## Rattus norvegicus Nudt2 (Bis(5'-nucleosyl)-tetraphosphatase [asymmetrical])

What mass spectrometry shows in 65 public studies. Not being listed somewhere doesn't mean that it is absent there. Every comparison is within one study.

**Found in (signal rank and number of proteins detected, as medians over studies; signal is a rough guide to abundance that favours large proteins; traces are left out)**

• spinal dorsal horn; #470 of 1700 (1 study)
• urine; #700 of 1900 (1 study)
• right ventricle; #1200 of 5300 (1 study)
• PC12 cells; #1000 of 2900 (2 studies, 730 to 1300)
• left ventricle; #1400 of 5400 (1 study)
• cerebral cortex; #1300 of 3900 (1 study)
• RCS cells; #1200 of 3400 (1 study)
• right atrium; #1600 of 5700 (1 study)
• neocortex; #1200 of 3300 (1 study)
• medial prefrontal cortex; #1500 of 4500 (1 study)
• trigeminal ganglion; #1500 of 4800 (1 study)
• muscle; #840 of 1400 (1 study)
• left atrium; #1700 of 5600 (1 study)
• INS-1E cells; #1800 of 6300 (2 studies, 1700 to 1900)
• heart left ventricle; #1300 of 3300 (2 studies, 1200 to 1400)
• kidney; #1700 of 5100 (5 studies, 1300 to 2400)
• hippocampus; #1700 of 4800 (7 studies, 1000 to 3600)
• INS-1 832/13 cells; #1400 of 3200 (1 study)
• spinal cord; #1900 of 5500 (4 studies, 1300 to 3200)
• heart; #1700 of 4400 (7 studies, 870 to 3400)
• lung; #1800 of 5100 (3 studies, 1400 to 2700)
• oligodendrocyte precursor cells; #1500 of 3400 (1 study)
• cardiac fibroblasts; #1400 of 2800 (1 study)
• kidney tubules; #2100 of 5900 (1 study)
• brain; #1500 of 3100 (8 studies, middle half 1100 to 1700)
• skeletal muscle; #1400 of 2600 (2 studies, 1000 to 1800)
• thymus; #1800 of 3800 (1 study)
• ovary; #1400 of 2400 (1 study)
• testis; #1600 of 2900 (3 studies, 1500 to 3300)
• INS-1 cells; #2000 of 4600 (1 study)
• cerebellar white matter; #2100 of 4900 (1 study)
• cardiomyocytes; #1900 of 3500 (2 studies, 1100 to 2600)
• spleen; #1700 of 2600 (1 study)
• astrocytes; #2100 of 3700 (1 study)
• medial amygdala; #2300 of 4500 (1 study)
• cerebellum molecular layer; #2700 of 5100 (1 study)
• frontal cortex; #2800 of 5800 (2 studies, 2400 to 3200)
• glomerulus; #2900 of 6200 (1 study)
• NR8383 cells; #2900 of 6000 (1 study)
• liver; #2300 of 3600 (6 studies, 1900 to 2600)
• cortical neurons; #3000 of 4700 (1 study)
• cultured neuronal cells; #3500 of 6300 (1 study)
• neurointermediate lobe of pituitary; #4000 of 7400 (2 studies, 3900 to 4000)
• bone marrow mesenchymal stromal cells; #4300 of 7300 (1 study)
• primitive heart tube; #4600 of 7100 (1 study)
• heart primordium; #4700 of 7200 (1 study)

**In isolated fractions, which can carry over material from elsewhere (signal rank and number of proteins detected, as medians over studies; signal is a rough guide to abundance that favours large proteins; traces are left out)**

• outer renal cortex, depleted of abundant proteins; #370 of 1500 (1 study)
• juxtamedullary renal cortex, depleted of abundant proteins; #420 of 1500 (1 study)
• INS-1E cells, cytoplasm; #930 of 6800 (1 study)

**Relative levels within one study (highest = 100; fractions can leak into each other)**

• skeletal muscle 100, kidney 77, lung 62, testis 47
• fractions of INS-1E cells: cytoplasm 100, whole 31, membranes 2, nucleus 1

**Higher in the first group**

• 7-day myotubes vs undifferentiated myoblasts, in membrane-enriched fraction of rat L6 myoblast cell line differentiated into myotubes: 1.9× (n=3)

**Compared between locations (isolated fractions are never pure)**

• cardiac fibroblasts vs cardiomyocytes, in Rattus norvegicus: 1.7× lower (n=3)
• cytoplasm vs total lysate, in Rattus norvegicus INS-1E cells: 2.2× higher (n=3)
• membrane fraction vs total lysate, in Rattus norvegicus INS-1E cells: 24× lower (n=3)
• nucleus vs total lysate, in Rattus norvegicus INS-1E cells: 27× lower (n=3)
• liver vs brain, in Rattus norvegicus: 5.9× lower (n=8, technical repeats)
• skeletal muscle vs liver, both fresh frozen, in Rattus norvegicus: 3.9× higher (n=4)
• right atrium vs right ventricle, in heart tissue of rats: 1.5× lower (n=3)
• skeletal muscle vs heart, in Rattus norvegicus: 2.5× higher (n=8, technical repeats)
• testis vs liver, both fresh frozen, in Rattus norvegicus: 2× higher (n=4)
• testis vs kidney, in Rattus norvegicus: 1.6× lower (n=4)